Title: Nucleoside-diphosphate kinase (CELE_W04E12.7) in Caenorhabditis elegans

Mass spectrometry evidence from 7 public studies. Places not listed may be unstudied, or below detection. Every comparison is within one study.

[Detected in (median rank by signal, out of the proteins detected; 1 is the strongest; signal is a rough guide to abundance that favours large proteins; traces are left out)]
dauer larva; #1200 of 3100 (1 study)
young adult; #2400 of 5200 (2 studies, 2000 to 2700)
larva; #2200 of 3300 (1 study)
whole animal; #2700 of 4300 (1 study)

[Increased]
tif-1A RNAi vs control RNAi at adult day 12, in whole adult Caenorhabditis elegans worms fed E. coli HT115: 1.8× (n=5)

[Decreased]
UV-B (60 mJ/cm2, 6 h) vs mock treatment, in whole L1 larvae of Caenorhabditis elegans (wild type N2): 1.9× (n=5)
L3 larvae (exiting dauer) vs dauer larvae, in whole daf-2(e1370) mutant Caenorhabditis elegans larvae: 6.2× (n=3)
ufd-3 mutant vs wild type, in whole Caenorhabditis elegans worms: 1.6× (n=3)
ncl-1 RNAi vs control RNAi at adult day 2, in whole adult Caenorhabditis elegans worms fed E. coli HT115: 1.5× (n=5)
adult day 12 vs adult day 2, both control RNAi, in whole adult Caenorhabditis elegans worms fed E. coli HT115: 2× (n=5)